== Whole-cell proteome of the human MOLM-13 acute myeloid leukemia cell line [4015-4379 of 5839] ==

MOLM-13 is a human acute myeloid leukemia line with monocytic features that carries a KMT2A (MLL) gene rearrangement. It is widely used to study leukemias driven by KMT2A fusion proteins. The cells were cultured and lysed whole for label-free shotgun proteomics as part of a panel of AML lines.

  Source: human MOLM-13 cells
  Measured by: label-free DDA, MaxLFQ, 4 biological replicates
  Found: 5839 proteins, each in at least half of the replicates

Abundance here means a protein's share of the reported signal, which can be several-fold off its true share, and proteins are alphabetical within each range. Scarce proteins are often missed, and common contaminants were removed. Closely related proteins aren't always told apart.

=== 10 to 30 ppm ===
{"Gene": "ABCC4", "Name": "ATP-binding cassette sub-family C member 4"}
{"Gene": "ACBD6", "Name": "Acyl-CoA-binding domain-containing protein 6"}
{"Gene": "ACP3", "Name": "Prostatic acid phosphatase"}
{"Gene": "ACSF2", "Name": "Medium-chain acyl-CoA ligase ACSF2, mitochondrial"}
{"Gene": "ACTR5", "Name": "Actin-related protein 5"}
{"Gene": "ADAM17", "Name": "Disintegrin and metalloproteinase domain-containing protein 17"}
{"Gene": "ADAP1", "Name": "Arf-GAP with dual PH domain-containing protein 1"}
{"Gene": "ADO", "Name": "2-aminoethanethiol dioxygenase"}
{"Gene": "AFTPH", "Name": "Aftiphilin"}
{"Gene": "AKAP11", "Name": "A-kinase anchor protein 11"}
{"Gene": "AKAP13", "Name": "A-kinase anchor protein 13"}
{"Gene": "AKT2", "Name": "RAC-beta serine/threonine-protein kinase"}
{"Gene": "ALG2", "Name": "Alpha-1,3/1,6-mannosyltransferase ALG2"}
{"Gene": "ALG6", "Name": "Dolichyl pyrophosphate Man9GlcNAc2 alpha-1,3-glucosyltransferase"}
{"Gene": "ANKZF1", "Name": "tRNA endonuclease ANKZF1"}
{"Gene": "ANTXR2", "Name": "Anthrax toxin receptor 2"}
{"Gene": "AP1S1", "Name": "AP-1 complex subunit sigma-1A"}
{"Gene": "ARHGAP26", "Name": "Rho GTPase-activating protein 26"}
{"Gene": "ARHGAP9", "Name": "Rho GTPase-activating protein 9"}
{"Gene": "ARL3", "Name": "ADP-ribosylation factor-like protein 3"}
{"Gene": "ARMCX3", "Name": "Armadillo repeat-containing X-linked protein 3"}
{"Gene": "ARSA", "Name": "Arylsulfatase A"}
{"Gene": "ASL", "Name": "Argininosuccinate lyase"}
{"Gene": "ATAD2B", "Name": "ATPase family AAA domain-containing protein 2B"}
{"Gene": "ATE1", "Name": "Arginyl-tRNA--protein transferase 1"}
{"Gene": "ATF2", "Name": "Cyclic AMP-dependent transcription factor ATF-2"}
{"Gene": "BAZ2A", "Name": "Bromodomain adjacent to zinc finger domain protein 2A"}
{"Gene": "BAZ2B", "Name": "Bromodomain adjacent to zinc finger domain protein 2B"}
{"Gene": "BCKDK", "Name": "Branched-chain alpha-ketoacid dehydrogenase kinase"}
{"Gene": "BCL2L11", "Name": "Bcl-2-like protein 11"}
{"Gene": "BET1", "Name": "BET1 homolog"}
{"Gene": "BLOC1S3", "Name": "Biogenesis of lysosome-related organelles complex 1 subunit 3"}
{"Gene": "BLOC1S4", "Name": "Biogenesis of lysosome-related organelles complex 1 subunit 4"}
{"Gene": "BRD1", "Name": "Bromodomain-containing protein 1"}
{"Gene": "BUD13", "Name": "BUD13 homolog"}
{"Gene": "C1orf50", "Name": "Uncharacterized protein C1orf50"}
{"Gene": "CARD19", "Name": "Caspase recruitment domain-containing protein 19"}
{"Gene": "CASP7", "Name": "Caspase-7"}
{"Gene": "CBLL1", "Name": "E3 ubiquitin-protein ligase Hakai"}
{"Gene": "CCDC134", "Name": "Coiled-coil domain-containing protein 134"}
{"Gene": "CCDC158", "Name": "Coiled-coil domain-containing protein 158"}
{"Gene": "CCNH", "Name": "Cyclin-H"}
{"Gene": "CD37", "Name": "Leukocyte antigen CD37"}
{"Gene": "CD46", "Name": "Membrane cofactor protein"}
{"Gene": "CDK4", "Name": "Cyclin-dependent kinase 4"}
{"Gene": "CDS2", "Name": "Phosphatidate cytidylyltransferase 2"}
{"Gene": "CEBPA", "Name": "CCAAT/enhancer-binding protein alpha"}
{"Gene": "CEP128", "Name": "Centrosomal protein of 128 kDa"}
{"Gene": "CEP55", "Name": "Centrosomal protein of 55 kDa"}
{"Gene": "CEP85", "Name": "Centrosomal protein of 85 kDa"}
{"Gene": "CERS6", "Name": "Ceramide synthase 6"}
{"Gene": "CHD7", "Name": "Chromodomain-helicase-DNA-binding protein 7"}
{"Gene": "CHEK2", "Name": "Serine/threonine-protein kinase Chk2"}
{"Gene": "CIAO2A", "Name": "Cytosolic iron-sulfur assembly component 2A"}
{"Gene": "CKS1B", "Name": "Cyclin-dependent kinases regulatory subunit 1"}
{"Gene": "CLP1", "Name": "Polyribonucleotide 5'-hydroxyl-kinase Clp1"}
{"Gene": "CLPTM1L", "Name": "Lipid scramblase CLPTM1L"}
{"Gene": "CLTCL1", "Name": "Clathrin heavy chain 2"}
{"Gene": "CNOT7", "Name": "CCR4-NOT transcription complex subunit 7"}
{"Gene": "COMMD8", "Name": "COMM domain-containing protein 8"}
{"Gene": "COX20", "Name": "Cytochrome c oxidase assembly protein COX20, mitochondrial"}
{"Gene": "CPM", "Name": "Carboxypeptidase M"}
{"Gene": "CRAT", "Name": "Carnitine O-acetyltransferase"}
{"Gene": "CRELD2", "Name": "Protein disulfide isomerase CRELD2"}
{"Gene": "CSNK1G2", "Name": "Casein kinase I isoform gamma-2"}
{"Gene": "CTPS2", "Name": "CTP synthase 2"}
{"Gene": "CYBC1", "Name": "Cytochrome b-245 chaperone 1"}
{"Gene": "DAGLB", "Name": "Diacylglycerol lipase-beta"}
{"Gene": "DCP1B", "Name": "mRNA-decapping enzyme 1B"}
{"Gene": "DCTN6", "Name": "Dynactin subunit 6"}
{"Gene": "DDA1", "Name": "DET1- and DDB1-associated protein 1"}
{"Gene": "DGKA", "Name": "Diacylglycerol kinase alpha"}
{"Gene": "DHX33", "Name": "ATP-dependent RNA helicase DHX33"}
{"Gene": "DIPK2A", "Name": "Divergent protein kinase domain 2A"}
{"Gene": "DIS3L", "Name": "DIS3-like exonuclease 1"}
{"Gene": "DLG1", "Name": "Disks large homolog 1"}
{"Gene": "DNAJA4", "Name": "DnaJ homolog subfamily A member 4"}
{"Gene": "DNMBP", "Name": "Dynamin-binding protein"}
{"Gene": "DNMT3A", "Name": "DNA (cytosine-5)-methyltransferase 3A"}
{"Gene": "DPAGT1", "Name": "UDP-N-acetylglucosamine--dolichyl-phosphate N-acetylglucosaminephosphotransferase"}
{"Gene": "DTNA", "Name": "Dystrobrevin alpha"}
{"Gene": "DTX3L", "Name": "E3 ubiquitin-protein ligase DTX3L"}
{"Gene": "DYNLT1", "Name": "Dynein light chain Tctex-type 1"}
{"Gene": "DYRK1A", "Name": "Dual specificity tyrosine-phosphorylation-regulated kinase 1A"}
{"Gene": "ECSIT", "Name": "Evolutionarily conserved signaling intermediate in Toll pathway, mitochondrial"}
{"Gene": "EFR3A", "Name": "Protein EFR3 homolog A"}
{"Gene": "EI24", "Name": "Etoposide-induced protein 2.4 homolog"}
{"Gene": "EIF4EBP2", "Name": "Eukaryotic translation initiation factor 4E-binding protein 2"}
{"Gene": "ELOVL5", "Name": "Very long chain fatty acid elongase 5"}
{"Gene": "ELP4", "Name": "Elongator complex protein 4"}
{"Gene": "EPX", "Name": "Eosinophil peroxidase"}
{"Gene": "ERAL1", "Name": "GTPase Era, mitochondrial"}
{"Gene": "ERC1", "Name": "ELKS/Rab6-interacting/CAST family member 1"}
{"Gene": "ERCC6L", "Name": "DNA excision repair protein ERCC-6-like"}
{"Gene": "ERGIC1", "Name": "Endoplasmic reticulum-Golgi intermediate compartment protein 1"}
{"Gene": "ERGIC2", "Name": "Endoplasmic reticulum-Golgi intermediate compartment protein 2"}
{"Gene": "EXD2", "Name": "Exonuclease 3'-5' domain-containing protein 2"}
{"Gene": "EXOSC1", "Name": "Exosome complex component CSL4"}
{"Gene": "FAAH", "Name": "Fatty-acid amide hydrolase 1"}
{"Gene": "FASTKD1", "Name": "FAST kinase domain-containing protein 1, mitochondrial"}
{"Gene": "FCGRT", "Name": "IgG receptor FcRn large subunit p51"}
{"Gene": "FKBPL", "Name": "FK506-binding protein-like"}
{"Gene": "FNBP4", "Name": "Formin-binding protein 4"}
{"Gene": "FNDC3A", "Name": "Fibronectin type-III domain-containing protein 3A"}
{"Gene": "FOSL2", "Name": "Fos-related antigen 2"}
{"Gene": "FOXJ3", "Name": "Forkhead box protein J3"}
{"Gene": "GALE", "Name": "UDP-glucose 4-epimerase"}
{"Gene": "GALNS", "Name": "N-acetylgalactosamine-6-sulfatase"}
{"Gene": "GAS6", "Name": "Growth arrest-specific protein 6"}
{"Gene": "GBP2", "Name": "Guanylate-binding protein 2"}
{"Gene": "GCFC2", "Name": "Intron Large complex component GCFC2"}
{"Gene": "GCHFR", "Name": "GTP cyclohydrolase 1 feedback regulatory protein"}
{"Gene": "GFM2", "Name": "Ribosome-releasing factor 2, mitochondrial"}
{"Gene": "GHITM", "Name": "Growth hormone-inducible transmembrane protein"}
{"Gene": "GINS2", "Name": "DNA replication complex GINS protein PSF2"}
{"Gene": "GLE1", "Name": "mRNA export factor GLE1"}
{"Gene": "GNG2", "Name": "Guanine nucleotide-binding protein G(I)/G(S)/G(O) subunit gamma-2"}
{"Gene": "GON7", "Name": "EKC/KEOPS complex subunit GON7"}
{"Gene": "GPN1", "Name": "GPN-loop GTPase 1"}
{"Gene": "GSK3A", "Name": "Glycogen synthase kinase-3 alpha"}
{"Gene": "GUK1", "Name": "Guanylate kinase"}
{"Gene": "H7C417", "Name": "CRAL-TRIO domain-containing protein"}
{"Gene": "HABP2", "Name": "Factor VII-activating protease"}
{"Gene": "HAUS1", "Name": "HAUS augmin-like complex subunit 1"}
{"Gene": "HAUS6", "Name": "HAUS augmin-like complex subunit 6"}
{"Gene": "HDAC4", "Name": "Histone deacetylase 4"}
{"Gene": "HDAC6", "Name": "Protein deacetylase HDAC6"}
{"Gene": "HIKESHI", "Name": "Protein Hikeshi"}
{"Gene": "HLA-E", "Name": "HLA class I histocompatibility antigen, alpha chain E"}
{"Gene": "HMG20B", "Name": "SWI/SNF-related matrix-associated actin-dependent regulator of chromatin subfamily E member 1-related"}
{"Gene": "HMMR", "Name": "Hyaluronan mediated motility receptor"}
{"Gene": "HPS5", "Name": "BLOC-2 complex member HPS5"}
{"Gene": "HSD17B8", "Name": "(3R)-3-hydroxyacyl-CoA dehydrogenase"}
{"Gene": "IAH1", "Name": "Isoamyl acetate-hydrolyzing esterase 1 homolog"}
{"Gene": "IFI30", "Name": "Gamma-interferon-inducible lysosomal thiol reductase"}
{"Gene": "IFT25", "Name": "Intraflagellar transport protein 25 homolog"}
{"Gene": "IMPA2", "Name": "Inositol monophosphatase 2"}
{"Gene": "INCENP", "Name": "Inner centromere protein"}
{"Gene": "INPP5B", "Name": "Type II inositol 1,4,5-trisphosphate 5-phosphatase"}
{"Gene": "INTS10", "Name": "Integrator complex subunit 10"}
{"Gene": "INTS11", "Name": "Integrator complex subunit 11"}
{"Gene": "INTS12", "Name": "Integrator complex subunit 12"}
{"Gene": "INTS8", "Name": "Integrator complex subunit 8"}
{"Gene": "ITGAM", "Name": "Integrin alpha-M"}
{"Gene": "ITGAX", "Name": "Integrin alpha-X"}
{"Gene": "ITM2B", "Name": "Integral membrane protein 2B"}
{"Gene": "ITPRIP", "Name": "Inositol 1,4,5-trisphosphate receptor-interacting protein"}
{"Gene": "JUNB", "Name": "Transcription factor JunB"}
{"Gene": "KAT2A", "Name": "Histone acetyltransferase KAT2A"}
{"Gene": "KATNA1", "Name": "Katanin p60 ATPase-containing subunit A1"}
{"Gene": "KHDC4", "Name": "KH homology domain-containing protein 4"}
{"Gene": "KIF20B", "Name": "Kinesin-like protein KIF20B"}
{"Gene": "KLC4", "Name": "Kinesin light chain 4"}
{"Gene": "KLHL6", "Name": "Kelch-like protein 6"}
{"Gene": "L3MBTL2", "Name": "Lethal(3)malignant brain tumor-like protein 2"}
{"Gene": "LARP4", "Name": "La-related protein 4"}
{"Gene": "LENG9", "Name": "Leukocyte receptor cluster member 9"}
{"Gene": "LIG4", "Name": "DNA ligase 4"}
{"Gene": "LIMD2", "Name": "LIM domain-containing protein 2"}
{"Gene": "LIN7C", "Name": "Protein lin-7 homolog C"}
{"Gene": "LPP", "Name": "Lipoma-preferred partner"}
{"Gene": "LRCH1", "Name": "Leucine-rich repeat and calponin homology domain-containing protein 1"}
{"Gene": "MAN2A1", "Name": "Alpha-mannosidase 2"}
{"Gene": "MANBA", "Name": "Beta-mannosidase"}
{"Gene": "MAX", "Name": "Protein max"}
{"Gene": "MBD4", "Name": "Methyl-CpG-binding domain protein 4"}
{"Gene": "MED15", "Name": "Mediator of RNA polymerase II transcription subunit 15"}
{"Gene": "MED17", "Name": "Mediator of RNA polymerase II transcription subunit 17"}
{"Gene": "MED24", "Name": "Mediator of RNA polymerase II transcription subunit 24"}
{"Gene": "MED27", "Name": "Mediator of RNA polymerase II transcription subunit 27"}
{"Gene": "MED4", "Name": "Mediator of RNA polymerase II transcription subunit 4"}
{"Gene": "MED8", "Name": "Mediator of RNA polymerase II transcription subunit 8"}
{"Gene": "MEIS1", "Name": "Homeobox protein Meis1"}
{"Gene": "METTL14", "Name": "N(6)-adenosine-methyltransferase non-catalytic subunit METTL14"}
{"Gene": "MFF", "Name": "Mitochondrial fission factor"}
{"Gene": "MGLL", "Name": "Monoglyceride lipase"}
{"Gene": "Mgu", "Name": "Uroporphyrinogen-III synthase"}
{"Gene": "MICU1", "Name": "Calcium uptake protein 1, mitochondrial"}
{"Gene": "MID1IP1", "Name": "Mid1-interacting protein 1"}
{"Gene": "MIER1", "Name": "Mesoderm induction early response protein 1"}
{"Gene": "MIF4GD", "Name": "MIF4G domain-containing protein"}
{"Gene": "MIOS", "Name": "GATOR2 complex protein MIOS"}
{"Gene": "MKLN1", "Name": "Muskelin"}
{"Gene": "MORF4L2", "Name": "Mortality factor 4-like protein 2"}
{"Gene": "MPHOSPH6", "Name": "M-phase phosphoprotein 6"}
{"Gene": "MRGBP", "Name": "MRG/MORF4L-binding protein"}
{"Gene": "MRM1", "Name": "rRNA methyltransferase 1, mitochondrial"}
{"Gene": "MRPL55", "Name": "Large ribosomal subunit protein mL55"}
{"Gene": "MRPS12", "Name": "Small ribosomal subunit protein uS12m"}
{"Gene": "MRPS33", "Name": "Small ribosomal subunit protein mS33"}
{"Gene": "MT-CYB", "Name": "Cytochrome b"}
{"Gene": "MTCH1", "Name": "Mitochondrial carrier homolog 1"}
{"Gene": "MTIF2", "Name": "Translation initiation factor IF-2, mitochondrial"}
{"Gene": "MTMR12", "Name": "Myotubularin-related protein 12"}
{"Gene": "MTMR14", "Name": "Phosphatidylinositol-3,5-bisphosphate 3-phosphatase MTMR14"}
{"Gene": "MTMR9", "Name": "Myotubularin-related protein 9"}
{"Gene": "MYADM", "Name": "Myeloid-associated differentiation marker"}
{"Gene": "NAA16", "Name": "N-alpha-acetyltransferase 16, NatA auxiliary subunit"}
{"Gene": "NAA20", "Name": "N-alpha-acetyltransferase 20"}
{"Gene": "NCAPH2", "Name": "Condensin-2 complex subunit H2"}
{"Gene": "NCK2", "Name": "Cytoplasmic protein NCK2"}
{"Gene": "NEDD1", "Name": "Protein NEDD1"}
{"Gene": "NFKBIE", "Name": "NF-kappa-B inhibitor epsilon"}
{"Gene": "NFRKB", "Name": "Nuclear factor related to kappa-B-binding protein"}
{"Gene": "NFYB", "Name": "Nuclear transcription factor Y subunit beta"}
{"Gene": "NIT1", "Name": "Deaminated glutathione amidase"}
{"Gene": "NOA1", "Name": "Nitric oxide-associated protein 1"}
{"Gene": "NOP53", "Name": "Ribosome biogenesis protein NOP53"}
{"Gene": "NRM", "Name": "Nurim"}
{"Gene": "NT5DC2", "Name": "5'-nucleotidase domain-containing protein 2"}
{"Gene": "NUB1", "Name": "NEDD8 ultimate buster 1"}
{"Gene": "NUDT7", "Name": "Peroxisomal coenzyme A diphosphatase NUDT7"}
{"Gene": "NUDT9", "Name": "ADP-ribose pyrophosphatase, mitochondrial"}
{"Gene": "NUF2", "Name": "Kinetochore protein Nuf2"}
{"Gene": "OSBPL11", "Name": "Oxysterol-binding protein-related protein 11"}
{"Gene": "OSBPL5", "Name": "Oxysterol-binding protein-related protein 5"}
{"Gene": "OXSM", "Name": "3-oxoacyl-[acyl-carrier-protein] synthase, mitochondrial"}
{"Gene": "PARP4", "Name": "Protein mono-ADP-ribosyltransferase PARP4"}
{"Gene": "PAXIP1", "Name": "PAX-interacting protein 1"}
{"Gene": "PDK1", "Name": "[Pyruvate dehydrogenase (acetyl-transferring)] kinase isozyme 1, mitochondrial"}
{"Gene": "PDPK1/PDPK2P", "Name": "3-phosphoinositide-dependent protein kinase 1"}
{"Gene": "PDRG1", "Name": "p53 and DNA damage-regulated protein 1"}
{"Gene": "PDXP", "Name": "Chronophin"}
{"Gene": "PHF10", "Name": "PHD finger protein 10"}
{"Gene": "PHF8", "Name": "Histone lysine demethylase PHF8"}
{"Gene": "PI4KB", "Name": "Phosphatidylinositol 4-kinase beta"}
{"Gene": "PIAS1", "Name": "E3 SUMO-protein ligase PIAS1"}
{"Gene": "PIP4K2C", "Name": "Phosphatidylinositol 5-phosphate 4-kinase type-2 gamma"}
{"Gene": "PLEKHA2", "Name": "Pleckstrin homology domain-containing family A member 2"}
{"Gene": "POGLUT3", "Name": "Protein O-glucosyltransferase 3"}
{"Gene": "POLG2", "Name": "DNA polymerase subunit gamma-2"}
{"Gene": "POLR3C", "Name": "DNA-directed RNA polymerase III subunit RPC3"}
{"Gene": "POLR3D", "Name": "DNA-directed RNA polymerase III subunit RPC4"}
{"Gene": "POM121", "Name": "Nuclear envelope pore membrane protein POM 121"}
{"Gene": "POMK", "Name": "Protein O-mannose kinase"}
{"Gene": "PPFIBP1", "Name": "Liprin-beta-1"}
{"Gene": "PPP2CB", "Name": "Serine/threonine-protein phosphatase 2A catalytic subunit beta isoform"}
{"Gene": "PRAG1", "Name": "Inactive tyrosine-protein kinase PRAG1"}
{"Gene": "PRC1", "Name": "Protein regulator of cytokinesis 1"}
{"Gene": "PREPL", "Name": "Prolyl endopeptidase-like"}
{"Gene": "PRKAB1", "Name": "5'-AMP-activated protein kinase subunit beta-1"}
{"Gene": "PRKD2", "Name": "Serine/threonine-protein kinase D2"}
{"Gene": "PRORP", "Name": "Mitochondrial ribonuclease P catalytic subunit"}
{"Gene": "PSD4", "Name": "PH and SEC7 domain-containing protein 4"}
{"Gene": "PTGR3", "Name": "Prostaglandin reductase 3"}
{"Gene": "PTP4A2", "Name": "Protein tyrosine phosphatase type IVA 2"}
{"Gene": "Q6ZSR9", "Name": "Uncharacterized protein FLJ45252"}
{"Gene": "RAB13", "Name": "Ras-related protein Rab-13"}
{"Gene": "RAB31", "Name": "Ras-related protein Rab-31"}
{"Gene": "RAB33A", "Name": "Ras-related protein Rab-33A"}
{"Gene": "RAB4B", "Name": "Ras-related protein Rab-4B"}
{"Gene": "RABGEF1", "Name": "Rab5 GDP/GTP exchange factor"}
{"Gene": "RABGGTB", "Name": "Geranylgeranyl transferase type-2 subunit beta"}
{"Gene": "RALGAPB", "Name": "Ral GTPase-activating protein subunit beta"}
{"Gene": "RAMAC", "Name": "RNA guanine-N7 methyltransferase activating subunit"}
{"Gene": "RASA2", "Name": "Ras GTPase-activating protein 2"}
{"Gene": "RECQL4", "Name": "ATP-dependent DNA helicase Q4"}
{"Gene": "REL", "Name": "Proto-oncogene c-Rel"}
{"Gene": "RINT1", "Name": "RAD50-interacting protein 1"}
{"Gene": "RMND1", "Name": "Required for meiotic nuclear division protein 1 homolog"}
{"Gene": "RNF181", "Name": "E3 ubiquitin-protein ligase RNF181"}
{"Gene": "RPS19BP1", "Name": "Active regulator of SIRT1"}
{"Gene": "RPS6KA5", "Name": "Ribosomal protein S6 kinase alpha-5"}
{"Gene": "RPS6KB1", "Name": "Ribosomal protein S6 kinase beta-1"}
{"Gene": "RSBN1", "Name": "Lysine-specific demethylase 9"}
{"Gene": "RSRC1", "Name": "Serine/Arginine-related protein 53"}
{"Gene": "RSRC2", "Name": "Arginine/serine-rich coiled-coil protein 2"}
{"Gene": "S1PR4", "Name": "Sphingosine 1-phosphate receptor 4"}
{"Gene": "SCAP", "Name": "Sterol regulatory element-binding protein cleavage-activating protein"}
{"Gene": "SERPINB10", "Name": "Serpin B10"}
{"Gene": "SETD1A", "Name": "Histone-lysine N-methyltransferase SETD1A"}
{"Gene": "SETD2", "Name": "Histone-lysine N-methyltransferase SETD2"}
{"Gene": "SETDB1", "Name": "Histone-lysine N-methyltransferase SETDB1"}
{"Gene": "SGPL1", "Name": "Sphingosine-1-phosphate lyase 1"}
{"Gene": "SHPRH", "Name": "E3 ubiquitin-protein ligase SHPRH"}
{"Gene": "SIRT5", "Name": "NAD-dependent protein deacylase sirtuin-5, mitochondrial"}
{"Gene": "SLAIN2", "Name": "SLAIN motif-containing protein 2"}
{"Gene": "SLBP", "Name": "Histone RNA hairpin-binding protein"}
{"Gene": "SLC12A6", "Name": "Solute carrier family 12 member 6"}
{"Gene": "SLC25A20", "Name": "Mitochondrial carnitine/acylcarnitine carrier protein"}
{"Gene": "SLC27A4", "Name": "Long-chain fatty acid transport protein 4"}
{"Gene": "SLC43A3", "Name": "Equilibrative nucleobase transporter 1"}
{"Gene": "SLC7A6", "Name": "Y+L amino acid transporter 2"}
{"Gene": "SLMAP", "Name": "Sarcolemmal membrane-associated protein"}
{"Gene": "SLX9", "Name": "Ribosome biogenesis protein SLX9 homolog"}
{"Gene": "SMAD2", "Name": "Mothers against decapentaplegic homolog 2"}
{"Gene": "SMARCAL1", "Name": "SWI/SNF-related matrix-associated actin-dependent regulator of chromatin subfamily A-like protein 1"}
{"Gene": "SMARCD1", "Name": "SWI/SNF-related matrix-associated actin-dependent regulator of chromatin subfamily D member 1"}
{"Gene": "SMG9", "Name": "Nonsense-mediated mRNA decay factor SMG9"}
{"Gene": "SMIM12", "Name": "Small integral membrane protein 12"}
{"Gene": "SNX18", "Name": "Sorting nexin-18"}
{"Gene": "SORBS3", "Name": "Vinexin"}
{"Gene": "SPCS1", "Name": "Signal peptidase complex subunit 1"}
{"Gene": "SPIN1", "Name": "Spindlin-1"}
{"Gene": "STAM2", "Name": "Signal transducing adapter molecule 2"}
{"Gene": "STK3", "Name": "Serine/threonine-protein kinase 3"}
{"Gene": "STK38L", "Name": "Serine/threonine-protein kinase 38-like"}
{"Gene": "STON1", "Name": "Stonin-1"}
{"Gene": "STRN3", "Name": "Striatin-3"}
{"Gene": "STX3", "Name": "Syntaxin-3"}
{"Gene": "SYF2", "Name": "Pre-mRNA-splicing factor SYF2"}
{"Gene": "TAF4", "Name": "Transcription initiation factor TFIID subunit 4"}
{"Gene": "TAF5", "Name": "Transcription initiation factor TFIID subunit 5"}
{"Gene": "TAF6", "Name": "Transcription initiation factor TFIID subunit 6"}
{"Gene": "TAF6L", "Name": "TAF6-like RNA polymerase II p300/CBP-associated factor-associated factor 65 kDa subunit 6L"}
{"Gene": "TBC1D1", "Name": "TBC1 domain family member 1"}
{"Gene": "TBC1D2", "Name": "TBC1 domain family member 2A"}
{"Gene": "TESC", "Name": "Calcineurin B homologous protein 3"}
{"Gene": "TFB1M", "Name": "Dimethyladenosine transferase 1, mitochondrial"}
{"Gene": "TFB2M", "Name": "Dimethyladenosine transferase 2, mitochondrial"}
{"Gene": "TGS1", "Name": "Trimethylguanosine synthase"}
{"Gene": "THADA", "Name": "tRNA (32-2'-O)-methyltransferase regulator THADA"}
{"Gene": "TIGAR", "Name": "Fructose-2,6-bisphosphatase TIGAR"}
{"Gene": "TIMELESS", "Name": "Protein timeless homolog"}
{"Gene": "TIMM17B", "Name": "Mitochondrial import inner membrane translocase subunit Tim17-B"}
{"Gene": "TLE4", "Name": "Transducin-like enhancer protein 4"}
{"Gene": "TMEM11", "Name": "Transmembrane protein 11, mitochondrial"}
{"Gene": "TMEM38B", "Name": "Trimeric intracellular cation channel type B"}
{"Gene": "TMEM87A", "Name": "Transmembrane protein 87A"}
{"Gene": "TMF1", "Name": "TATA element modulatory factor"}
{"Gene": "TOR3A", "Name": "Torsin-3A"}
{"Gene": "TRABD", "Name": "TraB domain-containing protein"}
{"Gene": "TRADD", "Name": "Tumor necrosis factor receptor type 1-associated DEATH domain protein"}
{"Gene": "TRIM26", "Name": "Tripartite motif-containing protein 26"}
{"Gene": "TRIP10", "Name": "Cdc42-interacting protein 4"}
{"Gene": "TTC19", "Name": "Tetratricopeptide repeat protein 19, mitochondrial"}
{"Gene": "TTI2", "Name": "TELO2-interacting protein 2"}
{"Gene": "TUBA8", "Name": "Tubulin alpha-8 chain"}
{"Gene": "TUBGCP4", "Name": "Gamma-tubulin complex component 4"}
{"Gene": "TXNIP", "Name": "Thioredoxin-interacting protein"}
{"Gene": "TXNL4A", "Name": "Thioredoxin-like protein 4A"}
{"Gene": "UAP1L1", "Name": "UDP-N-acetylhexosamine pyrophosphorylase-like protein 1"}
{"Gene": "UBE2C", "Name": "Ubiquitin-conjugating enzyme E2 C"}
{"Gene": "UBE2E1", "Name": "Ubiquitin-conjugating enzyme E2 E1"}
{"Gene": "UBE2G2", "Name": "Ubiquitin-conjugating enzyme E2 G2"}
{"Gene": "UBE2T", "Name": "Ubiquitin-conjugating enzyme E2 T"}
{"Gene": "UBL4A", "Name": "Ubiquitin-like protein 4A"}
{"Gene": "UBL7", "Name": "Ubiquitin-like protein 7"}
{"Gene": "UBR3", "Name": "E3 ubiquitin-protein ligase UBR3"}
{"Gene": "UFSP2", "Name": "Ufm1-specific protease 2"}
{"Gene": "UNC119B", "Name": "Protein unc-119 homolog B"}
{"Gene": "URM1", "Name": "Ubiquitin-related modifier 1"}
{"Gene": "USP16", "Name": "Ubiquitin carboxyl-terminal hydrolase 16"}
{"Gene": "VARS2", "Name": "Valine--tRNA ligase, mitochondrial"}
{"Gene": "VAT1L", "Name": "Synaptic vesicle membrane protein VAT-1 homolog-like"}
{"Gene": "VMA21", "Name": "Vacuolar ATPase assembly integral membrane protein VMA21"}
{"Gene": "VMP1", "Name": "Vacuole membrane protein 1"}
{"Gene": "VPS39", "Name": "Vam6/Vps39-like protein"}
{"Gene": "VPS53", "Name": "Vacuolar protein sorting-associated protein 53 homolog"}
{"Gene": "VPS72", "Name": "Vacuolar protein sorting-associated protein 72 homolog"}
{"Gene": "VPS8", "Name": "Vacuolar protein sorting-associated protein 8 homolog"}
{"Gene": "WDR37", "Name": "WD repeat-containing protein 37"}
{"Gene": "WDR76", "Name": "WD repeat-containing protein 76"}
{"Gene": "WDR89", "Name": "WD repeat-containing protein 89"}
{"Gene": "WWP2", "Name": "NEDD4-like E3 ubiquitin-protein ligase WWP2"}
{"Gene": "XPNPEP3", "Name": "Xaa-Pro aminopeptidase 3"}
{"Gene": "YEATS4", "Name": "YEATS domain-containing protein 4"}
{"Gene": "ZGPAT", "Name": "Zinc finger CCCH-type with G patch domain-containing protein"}
{"Gene": "ZHX2", "Name": "Zinc fingers and homeoboxes protein 2"}
{"Gene": "ZKSCAN1", "Name": "Zinc finger protein with KRAB and SCAN domains 1"}
{"Gene": "ZMIZ1", "Name": "Zinc finger MIZ domain-containing protein 1"}
{"Gene": "ZNF318", "Name": "Zinc finger protein 318"}
{"Gene": "ZNF330", "Name": "Zinc finger protein 330"}
{"Gene": "ZNF384", "Name": "Zinc finger protein 384"}
{"Gene": "ZNF629", "Name": "Zinc finger protein 629"}